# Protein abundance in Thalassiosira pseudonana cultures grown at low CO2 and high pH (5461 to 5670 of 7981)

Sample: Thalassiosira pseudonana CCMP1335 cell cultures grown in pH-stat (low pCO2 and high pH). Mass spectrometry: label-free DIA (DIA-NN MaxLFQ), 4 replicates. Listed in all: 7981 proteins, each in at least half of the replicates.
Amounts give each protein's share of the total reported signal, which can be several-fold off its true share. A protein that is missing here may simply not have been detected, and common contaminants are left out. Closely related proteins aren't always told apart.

THAPSDRAFT_16236 – UDP-N-acetylglucosamine transporter  5 ppm, seen in 3 of 4
THAPSDRAFT_36928 – Uncharacterized protein  5 ppm
THAPSDRAFT_261746 – Pseudouridine synthase RsuA/RluA-like domain-containing protein  5 ppm
THAPSDRAFT_264809 – Histone deacetylase HDAC silent information regulator protein 2 Sir2 sirtuin  5 ppm
THAPS_35464 – DNA-(apurinic or apyrimidinic site) lyase  5 ppm
THAPS_7282 – EF-hand domain-containing protein  5 ppm
OGG – DNA-(apurinic or apyrimidinic site) lyase  5 ppm
THAPSDRAFT_bd529 – Helicase-like protein  5 ppm
THAPSDRAFT_2862 – Helicase-associated domain-containing protein  4.9 ppm
THAPS_38186 – Uncharacterized protein  4.9 ppm
THAPS_6964 – SP-RING-type domain-containing protein  4.9 ppm
THAPSDRAFT_268881 – VPS37 C-terminal domain-containing protein  4.9 ppm
THAPSDRAFT_37928 – Histone acetyltransferase  4.9 ppm
THAPSDRAFT_34228 – Uncharacterized protein  4.9 ppm
THAPSDRAFT_21210 – Uncharacterized protein  4.9 ppm
THAPSDRAFT_35932 – Arf-GAP domain-containing protein  4.9 ppm
THAPSDRAFT_21410 – Phosphatidate phosphatase APP1 catalytic domain-containing protein  4.9 ppm
THAPSDRAFT_23070 – Fe2OG dioxygenase domain-containing protein  4.9 ppm
THAPS_23572 – Uncharacterized protein  4.9 ppm
THAPSDRAFT_22648 – Uncharacterized protein  4.9 ppm
THAPSDRAFT_454 – OBG-type G domain-containing protein  4.9 ppm
THAPSDRAFT_7989 – Globin  4.9 ppm
THAPSDRAFT_34571 – Helicase ATP-binding domain-containing protein  4.9 ppm
THAPSDRAFT_24120 – Uncharacterized protein  4.9 ppm
THAPSDRAFT_24558 – FAD-binding domain-containing protein  4.9 ppm
THAPSDRAFT_22573 – Fe2OG dioxygenase domain-containing protein  4.9 ppm
THAPSDRAFT_5615 – Uncharacterized protein  4.9 ppm
THAPSDRAFT_5815 – Plastid lipid-associated protein/fibrillin conserved domain-containing protein  4.9 ppm
THAPSDRAFT_22321 – Uncharacterized protein  4.9 ppm
THAPSDRAFT_2910 – Kinesin motor domain-containing protein  4.9 ppm
THAPSDRAFT_10661 – Uncharacterized protein  4.9 ppm
ACBP1 – Acyl-coa binding protein  4.8 ppm
THAPSDRAFT_21178 – Uncharacterized protein  4.8 ppm
THAPSDRAFT_25912 – WSC domain-containing protein  4.8 ppm
THAPSDRAFT_269586 – Uncharacterized protein  4.8 ppm
THAPS_6898 – Uncharacterized protein  4.8 ppm
THAPSDRAFT_6401 – Transmembrane protein 186  4.8 ppm
THAPS_263193 – Alpha-1,3/1,6-mannosyltransferase ALG2  4.8 ppm
THAPSDRAFT_36443 – Peptidase C14 caspase domain-containing protein  4.8 ppm
THAPSDRAFT_16372 – NADP-dependent oxidoreductase domain-containing protein  4.8 ppm
THAPSDRAFT_24372 – Transmembrane protein  4.8 ppm
THAPSDRAFT_262099 – Alanine racemase  4.8 ppm
THAPSDRAFT_24784 – Peptidase A1 domain-containing protein  4.8 ppm
THAPS_23378 – Uncharacterized protein  4.8 ppm
THAPSDRAFT_25495 – methylmalonate-semialdehyde dehydrogenase (CoA acylating)  4.8 ppm
THAPSDRAFT_24902 – RING-type E3 ubiquitin transferase  4.8 ppm
THAPSDRAFT_261462 – Uncharacterized protein  4.8 ppm
THAPSDRAFT_18530 – Ribonuclease  4.8 ppm
THAPSDRAFT_35808 – SOUL heme-binding protein  4.8 ppm
THAPSDRAFT_2714 – PROP1-like PPR domain-containing protein  4.8 ppm
THAPSDRAFT_5902 – Uncharacterized protein  4.8 ppm
THAPSDRAFT_1785 – HSF-type DNA-binding domain-containing protein  4.8 ppm
THAPSDRAFT_1252 – SGNH hydrolase-type esterase domain-containing protein  4.8 ppm
THAPS_35519 – F5/8 type C domain-containing protein  4.8 ppm
THAPSDRAFT_21973 – G-patch domain-containing protein  4.8 ppm
THAPSDRAFT_22999 – Uncharacterized protein  4.8 ppm
THAPSDRAFT_20997 – CW-type domain-containing protein  4.8 ppm
THAPSDRAFT_4985 – Peptidase M10 metallopeptidase domain-containing protein  4.8 ppm
THAPS_6796 – RING-type domain-containing protein  4.8 ppm
THAPSDRAFT_7868 – Uncharacterized protein  4.8 ppm
THAPSDRAFT_25137 – Uncharacterized protein  4.8 ppm
THAPSDRAFT_21131 – Chloride channel protein  4.8 ppm
THAPSDRAFT_bd1857 – J domain-containing protein  4.7 ppm
THAPSDRAFT_269705 – Ribosomal protein eL8/eL30/eS12/Gadd45 domain-containing protein  4.7 ppm
THAPSDRAFT_25857 – Nucleotide-diphospho-sugar transferase domain-containing protein  4.7 ppm
THAPSDRAFT_2999 – XPG-I domain-containing protein  4.7 ppm
THAPSDRAFT_11225 – Phosphoglycerate mutase  4.7 ppm
THAPSDRAFT_7700 – SAYSvFN domain-containing protein  4.7 ppm
THAPSDRAFT_10169 – Uncharacterized protein  4.7 ppm
THAPSDRAFT_32485 – Proline dehydrogenase  4.7 ppm
THAPSDRAFT_25603 – KOW domain-containing protein  4.7 ppm
THAPSDRAFT_21326 – RWD domain-containing protein  4.7 ppm
HBP2 – Homeobox domain-containing protein  4.7 ppm
THAPSDRAFT_23081 – Saccharopine dehydrogenase NADP binding domain-containing protein  4.7 ppm
THAPSDRAFT_23232 – F-box domain-containing protein  4.7 ppm
THAPSDRAFT_9666 – Methyltransferase small domain-containing protein  4.7 ppm
THAPSDRAFT_11179 – tRNA-guanine(15) transglycosylase-like domain-containing protein  4.7 ppm
THAPSDRAFT_9490 – Sugar phosphate transporter domain-containing protein  4.7 ppm
THAPS_23331 – RAP domain-containing protein  4.7 ppm
THAPSDRAFT_bd758 – Uncharacterized protein  4.7 ppm
THAPSDRAFT_31447 – Mitochondrial carrier protein  4.7 ppm
THAPSDRAFT_24361 – Rhodanese domain-containing protein  4.7 ppm
THAPSDRAFT_264004 – Cation transporting ATPase  4.7 ppm
rpoT – DNA-directed RNA polymerase  4.7 ppm
HSF24 – HSF-type DNA-binding domain-containing protein  4.7 ppm
THAPSDRAFT_20014 – Tubulin-specific chaperone A  4.7 ppm
THAPSDRAFT_2145 – Fungal lipase-type domain-containing protein  4.7 ppm
THAPSDRAFT_1481 – Uncharacterized protein  4.7 ppm
THAPS_23394 – Cyanophycinase  4.7 ppm
THAPSDRAFT_9649 – non-specific serine/threonine protein kinase  4.7 ppm
THAPSDRAFT_10012 – TAP42-like protein  4.7 ppm
THAPSDRAFT_263953 – Guanylate cyclase  4.7 ppm
THAPSDRAFT_264441 – O-linked GlcNAc transferase  4.7 ppm
THAPSDRAFT_38948 – PPPDE domain-containing protein  4.7 ppm
THAPSDRAFT_4184 – Integrin alpha beta-propellor repeat protein  4.7 ppm
THAPSDRAFT_269439 – Uncharacterized protein  4.7 ppm
THAPSDRAFT_7898 – DUF676 domain-containing protein  4.7 ppm
THAPSDRAFT_8811 – Uncharacterized protein  4.7 ppm
THAPSDRAFT_4041 – Kinetochore protein NDC80  4.7 ppm
THAPSDRAFT_24382 – Pseudouridine synthase RsuA/RluA-like domain-containing protein  4.7 ppm
THAPS_10952 – Uncharacterized protein  4.7 ppm
THAPS_35561 – Arginase  4.7 ppm
THAPSDRAFT_37197 – Rna-binding protein of the pumilio family  4.7 ppm
THAPSDRAFT_11219 – Uncharacterized protein  4.7 ppm
THAPSDRAFT_2988 – Uncharacterized protein  4.6 ppm
THAPSDRAFT_1111 – DNA replication complex GINS protein PSF3  4.6 ppm
THAPSDRAFT_9522 – Helicase-associated domain-containing protein  4.6 ppm
THAPSDRAFT_9689 – PAS domain-containing protein  4.6 ppm
HSF40 – HSF-type DNA-binding domain-containing protein  4.6 ppm
Helicase_1 – DNA helicase  4.6 ppm
THAPSDRAFT_2944 – Methyltransferase type 11 domain-containing protein  4.6 ppm
THAPSDRAFT_20666 – Rab-GAP TBC domain-containing protein  4.6 ppm
THAPSDRAFT_262528 – Phosphatidylinositol 4-kinase-like protein  4.6 ppm
THAPSDRAFT_25829 – Uncharacterized protein  4.6 ppm
THAPSDRAFT_1818 – Uncharacterized protein  4.6 ppm
THAPSDRAFT_8992 – Uncharacterized protein  4.6 ppm
THAPSDRAFT_33389 – cGMP-dependent protein kinase  4.6 ppm
THAPS_263096 – Chitinase  4.6 ppm
THAPSDRAFT_3890 – VTT domain-containing protein  4.6 ppm
THAPSDRAFT_264335 – Phosphatidylinositol-4-phosphate 5-kinase (PIP5K)-like protein  4.6 ppm
THAPSDRAFT_21109 – Sphingosine kinase  4.6 ppm
THAPSDRAFT_21797 – Uncharacterized protein  4.6 ppm
THAPSDRAFT_25805 – Uncharacterized protein  4.6 ppm
THAPSDRAFT_38685 – Kinesin-like protein  4.6 ppm
THAPS_6914 – Uncharacterized protein  4.5 ppm
THAPSDRAFT_21403 – Uncharacterized protein  4.5 ppm
THAPSDRAFT_23953 – Lon N-terminal domain-containing protein  4.5 ppm
THAPSDRAFT_20828 – Uncharacterized protein  4.5 ppm
THAPSDRAFT_42828 – Prenyltransferase alpha-alpha toroid domain-containing protein  4.5 ppm
THAPSDRAFT_2818 – Uncharacterized protein  4.5 ppm
THAPS_23557 – DUF7495 domain-containing protein  4.5 ppm
cobA – Uroporphyrin-iii C-methyltransferase  4.5 ppm
THAPSDRAFT_2303 – CRAL-TRIO domain-containing protein  4.5 ppm
THAPSDRAFT_5763 – Crossover junction endonuclease MUS81  4.5 ppm
THAPSDRAFT_8503 – 25S rRNA (uridine-N(3))-methyltransferase BMT5-like domain-containing protein  4.5 ppm
THAPSDRAFT_24809 – Uncharacterized protein  4.5 ppm
THAPSDRAFT_5832 – Cytochrome b561 domain-containing protein  4.5 ppm
THAPS_11025 – CRAL-TRIO domain-containing protein  4.5 ppm
THAPSDRAFT_23915 – MYB DNA binding protein/ transcription factor-like protein  4.5 ppm
THAPSDRAFT_261491 – Alpha-galactosidase  4.5 ppm
THAPSDRAFT_4121 – N-acetyltransferase domain-containing protein  4.5 ppm
THAPSDRAFT_36506 – tRNA pseudouridine synthase  4.5 ppm
THAPSDRAFT_1310 – FAD dependent oxidoreductase domain-containing protein  4.5 ppm
THAPSDRAFT_10556 – ABC transporter domain-containing protein  4.5 ppm
THAPSDRAFT_bd841 – AB hydrolase-1 domain-containing protein  4.5 ppm
THAPS_23464 – Vacuolar protein-sorting-associated protein 36  4.5 ppm
THAPSDRAFT_5790 – Protein YIPF  4.5 ppm
ACB1 – Acyl-coa-binding protein  4.5 ppm
THAPSDRAFT_25681 – SET domain-containing protein  4.5 ppm
THAPSDRAFT_23791 – Uncharacterized protein  4.5 ppm
THAPSDRAFT_264157 – CBS domain-containing protein  4.5 ppm
THAPSDRAFT_3348 – Uncharacterized protein  4.5 ppm
THAPSDRAFT_10349 – HTH TFE/IIEalpha-type domain-containing protein  4.5 ppm
THAPSDRAFT_20952 – Mechanosensitive ion channel MscS domain-containing protein  4.5 ppm
THAPS_23432 – ODAD1 central coiled coil region domain-containing protein  4.5 ppm
THAPSDRAFT_6396 – Stress-response A/B barrel domain-containing protein  4.5 ppm
THAPSDRAFT_270110 – Uncharacterized protein  4.5 ppm
THAPSDRAFT_10002 – Transmembrane protein  4.5 ppm
THAPSDRAFT_25486 – Pseudouridine synthase RsuA/RluA-like domain-containing protein  4.4 ppm
THAPSDRAFT_30976 – peptidylprolyl isomerase  4.4 ppm
THAPSDRAFT_11074 – Bestrophin homolog  4.4 ppm
THAPSDRAFT_bd911 – GH18 domain-containing protein  4.4 ppm
STT3b – dolichyl-diphosphooligosaccharide--protein glycotransferase  4.4 ppm
THAPSDRAFT_bd1851 – HMG box domain-containing protein  4.4 ppm
THAPSDRAFT_7876 – Uncharacterized protein  4.4 ppm
THAPSDRAFT_15285 – non-specific serine/threonine protein kinase  4.4 ppm
THAPSDRAFT_8068 – Calcium/proton exchanger, calcium antiporter  4.4 ppm
THAPSDRAFT_1626 – Magnesium-dependent phosphatase-1  4.4 ppm
THAPSDRAFT_10472 – Uncharacterized protein  4.4 ppm
THAPS_35459 – Uncharacterized protein  4.4 ppm
THAPSDRAFT_21119 – BTB domain-containing protein  4.4 ppm
THAPSDRAFT_24627 – Uncharacterized protein  4.4 ppm
THAPSDRAFT_5313 – Uncharacterized protein  4.4 ppm
THAPSDRAFT_269532 – Meiotic check point regulator-like protein  4.4 ppm
THAPSDRAFT_31771 – ABC1 atypical kinase-like domain-containing protein  4.4 ppm
THAPS_23347 – Uncharacterized protein  4.4 ppm
THAPSDRAFT_261180 – Uncharacterized protein  4.4 ppm
THAPS_263198 – Corrinoid adenosyltransferase MMAB  4.4 ppm
THAPSDRAFT_11287 – Protein kinase domain-containing protein  4.4 ppm
THAPSDRAFT_34782 – RNA helicase  4.4 ppm
THAPSDRAFT_23718 – Uncharacterized protein  4.4 ppm
THAPS_7138 – Phosphatidylinositol-specific phospholipase C X domain-containing protein  4.3 ppm
THAPSDRAFT_28413 – beta-glucosidase  4.3 ppm
THAPSDRAFT_23832 – Uncharacterized protein  4.3 ppm
THAPSDRAFT_33075 – N-alpha-acetyltransferase 30  4.3 ppm
THAPSDRAFT_263911 – Helicase-associated domain-containing protein  4.3 ppm
THAPSDRAFT_8408 – Helicase-associated domain-containing protein  4.3 ppm
THAPSDRAFT_bd168 – Phospholipase  4.3 ppm
THAPSDRAFT_31627 – Pseudouridine synthase RsuA/RluA-like domain-containing protein  4.3 ppm
THAPSDRAFT_269723 – CBF1-interacting co-repressor CIR N-terminal domain-containing protein  4.3 ppm
THAPSDRAFT_20065 – PAS domain-containing protein  4.3 ppm
THAPSDRAFT_24793 – Uncharacterized protein  4.3 ppm
THAPSDRAFT_262296 – GPI inositol-deacylase  4.3 ppm
THAPSDRAFT_25494 – Prolyl 4-hydroxylase alpha subunit Fe(2+) 2OG dioxygenase domain-containing protein  4.3 ppm
THAPSDRAFT_31032 – Uncharacterized protein  4.3 ppm
THAPSDRAFT_22559 – Uncharacterized protein  4.3 ppm
THAPSDRAFT_5133 – FAS1 domain-containing protein  4.3 ppm
THAPSDRAFT_17865 – heme oxygenase (biliverdin-producing)  4.3 ppm
THAPSDRAFT_5553 – Helicase-associated domain-containing protein  4.3 ppm
THAPSDRAFT_10064 – Arrestin C-terminal-like domain-containing protein  4.3 ppm
THAPSDRAFT_33182 – Chk2, checkpoint kinase  4.3 ppm
THAPS_6639 – Uncharacterized protein  4.3 ppm
THAPSDRAFT_268366 – GH18 domain-containing protein  4.3 ppm
THAPSDRAFT_20710 – Ataxin-10 domain-containing protein  4.3 ppm
THAPSDRAFT_264570 – Phosphatidylinositol phosphatase  4.3 ppm
THAPSDRAFT_24752 – MRG domain-containing protein  4.3 ppm
THAPSDRAFT_17492 – THIF-type NAD/FAD binding fold domain-containing protein  4.3 ppm
THAPS_10778 – Uncharacterized protein  4.3 ppm
THAPS_35259 – Non-haem dioxygenase N-terminal domain-containing protein  4.2 ppm
THAPSDRAFT_22214 – Uncharacterized protein  4.2 ppm